Title: Equus caballus MVP (Major vault protein) [ENSECAP00000022660]

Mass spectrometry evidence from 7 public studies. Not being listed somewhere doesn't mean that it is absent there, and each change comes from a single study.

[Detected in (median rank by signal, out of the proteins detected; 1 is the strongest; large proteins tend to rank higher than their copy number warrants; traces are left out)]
myofibroblasts	no. 340 of 3200 (1 study)
common digital extensor tendon	no. 930 of 3800 (1 study)
dental pulp	no. 460 of 880 (1 study)
deep digital flexor tendon	no. 1000 of 3900 (1 study)
superficial digital flexor tendon	no. 1100 of 4600 (1 study)
right ventricle	no. 1700 of 4600 (1 study)
right atrium	no. 1600 of 3900 (2 studies, 1600 to 1700)
left ventricle	no. 1900 of 4500 (1 study)
left atrium	no. 1700 of 3100 (3 studies, 1600 to 1800)
articular cartilage	no. 2000 of 3000 (1 study)